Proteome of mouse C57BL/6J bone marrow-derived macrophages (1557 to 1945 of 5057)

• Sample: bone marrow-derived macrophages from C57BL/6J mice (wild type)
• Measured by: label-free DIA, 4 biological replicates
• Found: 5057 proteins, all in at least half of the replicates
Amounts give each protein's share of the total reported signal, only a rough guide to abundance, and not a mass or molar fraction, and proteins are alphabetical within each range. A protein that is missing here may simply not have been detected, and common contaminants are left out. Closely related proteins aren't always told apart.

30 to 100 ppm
• Abcf2
• Acat2
• Acbd3
• Acot2
• Adam10
• Ado
• Adpgk
• Adprh
• Agfg1
• Agps
• Aldh18a1
• Aldh4a1
• Ankfy1
• Ap1s1
• Ap2a1
• Arhgap30
• Arhgef7
• Arl6ip1
• Armc1
• Atf1/Creb1
• Atp13a1
• Babam2
• Bag6
• Bak1
• Baz2a
• Blnk
• Bphl
• Brcc3
• Cab39
• Cad
• Camk1
• Cbl
• Cbx1
• Ccar1
• Ccdc124
• Ccdc9
• Cd47
• Cd93
• Cdipt
• Cdk1
• Cdk18
• Cdk2
• Cherp
• Chlsn
• Chmp2b
• Clip1
• Clns1a
• Clptm1
• Cmas
• Cmc2
• Commd7
• Cope
• Cops3
• Cops4
• Cops5
• Coro2a
• Cpne1
• Cpt2
• Crat
• Crk
• Ctbp2
• Ctsh
• Cyb5r1
• Cyp51a1
• Daglb
• Dcps
• Ddx42
• Ddx46
• Derl1
• Dhfr
• Dhrs4
• Dhrs7
• Dnaja1
• Dnajc5
• Dnm1l
• Dock8
• Dok1
• Dpm1
• Drg1
• Eef1e1
• Emc1
• Emc10
• Emc4
• Emc8
• Epb41l1
• Erap1
• Erlin2
• Ero1a
• Ethe1
• Fam136a
• Fam3c
• Fcgr1
• Flot1
• Fxr1
• Gak
• Galk1
• Gatad2a
• Gbe1
• Gcn1
• Gdi1
• Git2
• Glo1
• Glyr1
• Gmppb
• Gng5
• Gorasp2
• Grk3/Grk2
• H6pd
• Hgsnat
• Hnrnpll
• Hs1bp3
• Hspa4l
• Iah1
• Icam1
• Idh3g
• Igbp1
• Ik
• Impdh1
• Irgm1
• Itpa
• Kgd4
• Klc1
• Klc2
• Kpna1
• Kpna4
• Krt19
• Larp1
• Larp4
• Larp4b
• Lat2
• Letm1
• Lima1
• Lin7b/Lin7c/Lin7a
• Lrch4
• Lsm6
• Ly9
• Macf1
• Mapk14
• Mapre2
• Mavs
• Mdp1
• Mfap1a/Mfap1b
• Mindy1
• Mmgt1
• Mmut
• Mocos
• Mri1
• Mrpl12
• Mrpl15
• Mrpl30
• Mrpl43
• Mrps28
• Mrps34
• Mtch1
• Mtmr9
• Mtx1
• Mvd
• Mydgf
• Myef2
• Myo18a
• Naa11/Naa10
• Naa15
• Ndufa13
• Ndufb6
• Ndufb9
• Ndufs5
• Ndufv1
• Necap1
• Nek7
• Nifk
• Nipsnap2
• Nolc1
• Npepps
• Nqo1
• Nrdc
• Nsdhl
• Numb
• Nup93
• Otub1
• Oxr1
• Oxsr1
• P4ha1
• Pabpn1
• Pak3/Pak2
• Pbdc1
• Pcbd2
• Pccb
• Pcyox1
• Pdlim2
• Pdxdc1
• Pex14
• Pgm2
• Pi4k2a
• Pigs
• Pik3r1
• Plaa
• Polr2c
• Polr2e
• Ppa1
• Ppil1
• Ppm1a
• Ppp1r7
• Ppp6c
• Prcp
• Prpf31
• Prpf40a
• Psip1
• Psmd12
• Psmd7
• Psmf1
• Pstpip1
• Ptgr2
• Ptpa
• Ptpn12
• Ptpn7
• Pycr3
• Pygb
• Pym1
• Rab3gap2
• Rab9a
• Rad21
• Rangap1
• Rap1b
• Rassf2
• Rbbp7
• Rbmx
• Rela
• Rheb
• Ripk1
• Rnf213
• Rpl37
• Rprd1b
• Rps6ka1
• Rufy3
• Sae1
• Safb2
• Sar1b
• Scarb1
• Scfd1
• Sec13
• Sec23a
• Sel1l
• Serf2
• Setd3
• Sf3b4
• Sh3glb2
• Siglec1
• Skp1
• Slc12a9
• Slc15a4
• Slc16a3
• Slc43a2
• Slirp
• Smarca1/Smarca5
• Smarcd2
• Smc3
• Snrnp200
• Sntb2
• Snx8
• Sp100
• Spg21
• Srp14
• Srpk1
• Srprb
• Stat5a/Stat5b
• Stk10
• Strn
• Stt3b
• Stub1
• Stxbp5
• Suclg2
• Sumf2
• Supt5h
• Surf6
• Synj1
• Tbc1d10b
• Tbc1d5
• Tes
• Tfam
• Tfe3
• Tfrc
• Tial1
• Timm44
• Tm9sf2
• Tm9sf4
• Tma7
• Tmem14c
• Tmem214
• Tmem30a
• Tmx1
• Top2b
• Trappc1
• Trim14
• Tsg101
• Ttc1
• Ube2l6
• Ube2v2
• Ubqln1
• Ubr4
• Uchl3
• Usp7
• Usp8
• Vamp7
• Vps13c
• Vps16
• Vps26b
• Vrk1
• Vti1b
• Washc2
• Wbp11
• Wdr81
• Wwp1
• Xrn2
• Ybx3
• Ykt6
• Zmpste24
• Znf326

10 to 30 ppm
• Abcc1
• Abcd1
• Actl6a
• Afg3l2
• Ap3m2/Ap3m1
• Arfgap2
• Cdk6
• Chmp3
• Ckap5
• Cpne2
• Cpt1a
• Creb1
• Crlf3
• Ctbp1
• Cul1
• Dera
• Dnajb1
• Dnajb4
• Ehbp1l1
• Eloa
• Exoc8
• Fkbp5
• Golga2
• Hook3
• Hsd17b8
• Inppl1
• Kras
• Lsm3
• Lyrm4
• Mecr
• Memo1
• Metap1
• Micos13
• Mndal
• Mpc2
• Mrps16
• Mthfd2
• Neu1
• Nipsnap3b
• Nup155
• Nup98
• Pfas
• Pfdn6
• Pgp
• Pid1
• Pitrm1
• Ppie
• Prkaa1
• Prpf6
• Prxl2b
• Pspc1
• Pura
• Q91V76 – Ester hydrolase C11orf54 homolog
• Rasa4
• Rbbp9
• Scamp1
• Septin11
• Slc25a10
• Slc4a2
• Smarca4
• Snx17
• Spp1
• Srp68
• Stim1
• Stxbp3
• Tacc1
• Tbc1d15
• Tmem120a
• Trim47
• Vsir
• Washc5
• Wnk1